Tmem38b – Trimeric intracellular cation channel type B, Mus musculus

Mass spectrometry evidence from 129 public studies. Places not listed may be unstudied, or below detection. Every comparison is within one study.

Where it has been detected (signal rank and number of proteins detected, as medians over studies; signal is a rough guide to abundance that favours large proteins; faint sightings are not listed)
N9 microglia	rank 670 of 6300 (1 study)
skeletal muscle fibers	rank 490 of 1800 (1 study)
aortic root	rank 950 of 2400 (1 study)
quadriceps muscle	rank 1400 of 3700 (2 studies, 1100 to 1700)
RAW264.7 cells	rank 1700 of 5100 (2 studies, 1700 to 1800)
skeletal muscle	rank 1500 of 3300 (9 studies, middle half 920 to 2100)
soleus muscle	rank 1900 of 5000 (3 studies, 790 to 2100)
gastrocnemius muscle	rank 1600 of 3400 (5 studies, 760 to 2200)
muscle	rank 1600 of 3500 (1 study)
right ventricle	rank 2100 of 4900 (1 study)
Hoxb8-derived neutrophils	rank 1900 of 3900 (1 study)
thoracic aorta	rank 2800 of 7900 (1 study)
superior mesenteric artery	rank 1500 of 2400 (1 study)
hepatocytes	rank 2600 of 6600 (3 studies, 1200 to 4500)
lung neutrophils	rank 2100 of 4200 (1 study)
diaphragm	rank 2500 of 6100 (1 study)
sperm	rank 2000 of 3800 (2 studies, 900 to 3100)
alveolar macrophages	rank 2100 of 4000 (1 study)
gastric epithelial cells	rank 2200 of 4400 (1 study)
cortical astrocytes	rank 2700 of 6500 (1 study)
brown adipose tissue	rank 2600 of 6000 (4 studies, 2300 to 3000)
brain endothelial cells	rank 2900 of 7200 (1 study)
left ventricle	rank 2500 of 5100 (2 studies, 2000 to 2900)
IMG microglial cells	rank 3000 of 7700 (2 studies, 3000 to 3100)
liver	rank 2600 of 5400 (47 studies, middle half 2200 to 3400)
visceral adipose tissue	rank 3500 of 8700 (1 study)
tibialis anterior muscle	rank 2100 of 3000 (1 study)
subcutaneous adipose tissue	rank 3700 of 8700 (1 study)
muscle stem cells	rank 3000 of 5900 (2 studies, 2900 to 3100)
cardiomyocytes	rank 3000 of 5500 (1 study)
gonadal white adipocytes	rank 3500 of 7600 (1 study)
liver-recruited macrophages	rank 2700 of 4600 (1 study)
epididymal white adipose tissue	rank 2800 of 4400 (1 study)
round spermatids	rank 3000 of 5200 (1 study)
forebrain	rank 3700 of 7600 (1 study)
testis	rank 3300 of 5900 (3 studies, 1900 to 3900)
bone marrow neutrophils	rank 2800 of 4200 (1 study)
kidney	rank 3700 of 7400 (3 studies, 3000 to 3900)
NSC-34 cells	rank 3400 of 6300 (1 study)
pancreas	rank 3700 of 7400 (2 studies, 3700 to 3800)
lung	rank 4300 of 9400 (2 studies, 4100 to 4600)
bone marrow-derived macrophages	rank 3600 of 6400 (4 studies, 1500 to 4100)
colon epithelium (Mus musculus with Citrobacter rodentium)	rank 3600 of 6300 (1 study)
retina	rank 3100 of 4800 (1 study)
blood myeloid cells	rank 3600 of 6000 (1 study)
BV-2 cells	rank 4000 of 7100 (2 studies, 3800 to 4100)
peritoneal macrophages	rank 3900 of 6800 (1 study)
colon	rank 4200 of 7500 (1 study)
cultured microglia	rank 4100 of 7000 (1 study)
stomach	rank 4200 of 7400 (2 studies, 4000 to 4400)
aorta	rank 3400 of 4800 (1 study)
B16-F10 cells	rank 4500 of 7400 (1 study)
embryonic fibroblasts	rank 5300 of 8800 (1 study)
colon epithelial cells	rank 4700 of 6800 (1 study)
spinal cord macrophages	rank 5500 of 8400 (1 study)
glomeruli	rank 6100 of 9700 (1 study)
brain	rank 6300 of 9900 (1 study)

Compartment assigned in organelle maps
endoplasmic reticulum and golgi apparatus	E14TG2a cells

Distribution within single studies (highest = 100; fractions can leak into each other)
liver 100, kidney 49, brain 18

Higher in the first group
Lsd1 knockout vs wild type — mouse CCE embryonic stem cells — 1.4-fold (n=4)
day 4 neutrophils vs day 0 progenitors, control cells — neutrophils differentiated from mouse Hoxb8 cells for 4 days vs mouse Hoxb8 cell-derived progenitors, before differentiation — quantified only in d4 control (n=3)
Slc6a6 (TauT) knockout vs wild type — Lin-negative leukemia stem cells sorted from spleens of leukemic mice — 2.5-fold (n=5)
Apc/Smad4 intestinal cancer cachexia vs wild-type littermates, females — liver of C57BL/6N-background mice — 1.9-fold (n=2)
Apc/Smad4 intestinal cancer cachexia vs wild-type littermates, males — liver of C57BL/6N-background mice — 2.1-fold (n=2)
SEKI melanoma xenograft cachexia vs tumour-free controls, females — liver of BALB/c nude mice — 1.5-fold (n=2)
hepatocyte-specific Atg7 knockout vs control — cytoplasmic fraction of livers from 3-month-old C57BL/6 mice — 2.3-fold
hepatocyte Atg7 knockout with p62 S351A vs control — cytoplasmic fraction of livers from 3-month-old C57BL/6 mice — 1.8-fold
hepatocyte Atg7 knockout with p62 T352A vs control — cytoplasmic fraction of livers from 3-month-old C57BL/6 mice — 1.5-fold
C26 tumour-bearing cachexia vs PBS control, both vehicle-treated — liver of adult male CD2F1 mice — 1.7-fold (n=4)
bleomycin vs saline, in Vcan heterozygous mice — lung tissue of mice — 1.8-fold (n=3)
450 mOsm/l medium vs 350 mOsm/l control, both at 37 °C — quiescent primary lung fibroblasts from mice, grown to confluence in culture — 1.4-fold (n=2)
APP NL-G-F knock-in vs wild type, 12 months old — CD11b-positive microglia isolated from cerebrum of mice — 2.4-fold (n=3)
ERK inhibitor (24 h) vs DMSO — primary myoblasts isolated from mouse gastrocnemius muscle and expanded in culture — 8.2-fold (n=3)
zygotene vs leptotene spermatocytes — sorted male germ cells from mouse testis — 2.6-fold (n=3)
cold (5 °C) vs thermoneutral (30 °C), 3 weeks — subcutaneous white adipose tissue of male C57BL/6J mice — 1.8-fold (n=5)
hypoxia vs normoxia, wild type — murine T cells — 2-fold (n=4)

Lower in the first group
TLR9 ligand added vs none, in wild-type B cells stimulated with anti-IgM and anti-CD40 — splenic CD23+ B cells from mice, purified and stimulated in vitro — 1.4-fold (n=4)
TLR9 ligand added vs none, in Rock1 knockout B cells stimulated with anti-IgM and anti-CD40 — splenic CD23+ B cells from mice, purified and stimulated in vitro — 1.6-fold (n=4)
wild-type LSD1 rescue vs Lsd1 knockout — mouse CCE embryonic stem cells — 1.4-fold (n=4)
catalytic-mutant LSD1 (A540E/K662A) rescue vs Lsd1 knockout — mouse CCE embryonic stem cells — 1.5-fold (n=4)
CCDC134 knockout vs control sgRen — Hoxb8-immortalized myeloid progenitors from C57BL/6 mice differentiated into macrophages in culture — 1.6-fold (n=4)
liver-specific Lonp1 knockout vs wild type — liver of mice — 1.9-fold (n=3)
p62 T352A knock-in vs p62 wild type, both with hepatocyte Atg7 knockout — cytoplasmic fraction of livers from 3-month-old C57BL/6 mice — 1.5-fold
chronic hypoxia vs standard chow diet (normoxia) — right ventricle of adult mice — 1.5-fold (n=4)
round spermatids vs late diplotene spermatocytes — sorted male germ cells from mouse testis — 1.8-fold (n=3)
smooth muscle-specific LRP1 knockout vs wild type — superior mesenteric artery of 14-week-old mice — quantified only in wild type (n=4)

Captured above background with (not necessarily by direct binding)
10 µM sterculic acid vs vehicle, both after 100 ng/mL LPS for 24 h — streptavidin pull-downs of biotin-tetrazine clicked proteins from mouse DC2.4 dendritic cells — quantified only in sterculic acid + LPS (n=3)
PSD95 intrabody-TurboID vs control TurboID — biotinylated proteins captured from hippocampal CA1 pyramidal neurons of mice — 2.9-fold (n=4)

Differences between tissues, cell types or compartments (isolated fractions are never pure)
kidney vs brain — Mus musculus — 2.7-fold higher (n=2)
liver vs brain — Mus musculus — 5.5-fold higher (n=2)